Title: Small molecules in white adipose tissue of sedentary adult male F344 rats

This is white adipose tissue from adult male Fischer 344 rats kept as sedentary controls alongside an eight-week progressive treadmill training programme. The controls spent brief daily sessions on a treadmill that did not move. Untargeted reversed-phase LC-MS in negative ion mode was used, a setup suited to free fatty acids, organic acids, bile acids and other anions.

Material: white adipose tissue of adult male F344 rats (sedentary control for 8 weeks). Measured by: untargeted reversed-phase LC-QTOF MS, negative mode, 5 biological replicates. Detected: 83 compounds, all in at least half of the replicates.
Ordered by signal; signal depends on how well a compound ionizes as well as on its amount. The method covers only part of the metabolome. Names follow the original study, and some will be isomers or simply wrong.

FA 18:1
FA 18:2
FA 16:0
FA 20:4
FA 18:0
FA 22:6
FA 16:1
FA 18:3
FA 20:1
FA 22:4
FA 20:2
AMP
FA 20:3
Taurine
EPA
FA 14:0
FA 22:5
FA 17:0
FA 19:1
FA 15:0
Uric acid
FA 24:1
FA 22:3
Tryptophan
FA 20:0
Citric acid
Tyrosine
Phenylalanine
Uridine
Lactic acid
Taurohyocholic acid
Tauro-alpha-muricholic acid or Tauro-beta-muricholic acid
Glutamine
Glutamic acid
Tauromuricholic acid
FA 18:4
FA 12:0;O
FA 10:0;O
FA 14:1
FA 12:0
Glycocholic acid
Glycohyocholic acid
FA 14:0;O
Succinic acid
Maleic acid
Aspartic acid
FA 22:0
Tauro-alpha-muricholic acid
2-Hydroxybutyric acid
FA 24:0
alpha-Muricholic acid
Histidine
Malic acid
FA 14:2
Deoxycholic acid
Hippuric acid
Serine
Kynurenic acid
4-Methyl-2-oxopentanoic acid
Glutaric acid
FA 8:0;O
3-Methyl-2-oxopentanoic acid
3-Hydroxybutyric acid
Cholic acid
gamma-Glutamylleucine
Glycodeoxycholic acid
beta-Muricholic acid
cis-Aconitic acid
Indoleacrylic acid
Ursodeoxycholic acid
Hyodeoxycholic acid
omega-Muricholic acid
Hydroxyphenyllactic acid
Glycochenodeoxycholic acid
Threonine
Hydroxyindoleacetic acid
N-Acetylleucine
Chenodeoxycholic acid
Phenyllactic acid
Xanthosine
N-Acetylphenylalanine
gamma-Glutamylisoleucine
Indolelactic acid

Long-chain fatty acids dominate, led by oleic, linoleic and palmitic acids, with arachidonic and docosahexaenoic acids also prominent. AMP and taurine are the most abundant non-lipid metabolites. Bile acids such as tauromuricholates are probably carried in with the blood in the tissue.